# Serum polar metabolites in human Crohn disease compared with ulcerative colitis

This comparison sets serum from adults with Crohn disease against serum from adults with ulcerative colitis. Both are forms of inflammatory bowel disease: ulcerative colitis is limited to the colon, whereas Crohn disease can involve the whole tract, often the ileum. Polar metabolites were profiled by untargeted positive-mode reversed-phase LC-MS/MS.

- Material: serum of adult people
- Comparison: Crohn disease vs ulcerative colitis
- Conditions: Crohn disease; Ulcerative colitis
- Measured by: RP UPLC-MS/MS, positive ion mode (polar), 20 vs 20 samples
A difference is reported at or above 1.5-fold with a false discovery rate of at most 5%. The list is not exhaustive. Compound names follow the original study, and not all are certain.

Of 133 compounds tested, 10 were higher and 10 lower in “Crohn disease” than in “Ulcerative colitis”.

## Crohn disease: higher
Molecule,Fold
Phenylacetylglutamine,7.4x
Indolepropionic acid,5.4x
Theobromine,4.2x
Trigonelline,3.7x
Pyrraline,2.6x
Methyl indole-3-acetate,2.2x
N1-Methyl-2-pyridone-5-carboxamide,1.8x
gamma-Glutamylalanine,1.7x
Thioproline,1.6x
1-Pyrroline-5-carboxylic acid,1.5x

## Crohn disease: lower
Compound,Fold
CAR 6:0;DC,4.5x
3-Hydroxybutyrylcarnitine,3.8x
CAR 8:0;DC,2.9x
Urocanic acid,2.5x
CAR 2:0,2.2x
Nicotinamide,1.9x
3-Aminoisobutyric acid,1.7x
Pro-Hyp-Pro,1.7x
Isovalerylcarnitine,1.7x
Pyroglutamine (tentative),1.7x

The compounds higher in Crohn disease are mostly microbial or dietary. They include phenylacetylglutamine, indolepropionic acid (a bacterial tryptophan product), trigonelline and theobromine. The compounds lower in Crohn disease are mainly short- and medium-chain acylcarnitines and nicotinamide.